Gallus gallus RPS23 Small ribosomal subunit protein uS12

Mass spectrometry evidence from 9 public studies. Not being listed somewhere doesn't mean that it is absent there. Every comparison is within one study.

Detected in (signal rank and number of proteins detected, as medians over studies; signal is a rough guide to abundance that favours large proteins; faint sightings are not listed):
* chondrogenic micromass culture [no. 79 of 5900 (1 study)]
* embryonic fibroblasts [no. 170 of 2300 (1 study)]
* liver [no. 270 of 3300 (2 studies, 220 to 330)]
* brain [no. 540 of 6300 (1 study)]
* skeletal muscle [no. 260 of 1000 (1 study)]
* midbrain [no. 650 of 5800 (1 study)]
* DT40 cells [no. 920 of 5100 (2 studies, 540 to 1300)]
* bursa of Fabricius (Gallus gallus with Reticuloendotheliosis virus) [no. 1500 of 5600 (1 study)]

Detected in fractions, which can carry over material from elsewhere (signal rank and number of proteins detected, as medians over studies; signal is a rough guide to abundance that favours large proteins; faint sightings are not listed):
* DT40 cells, chromatin [no. 220 of 4200 (1 study)]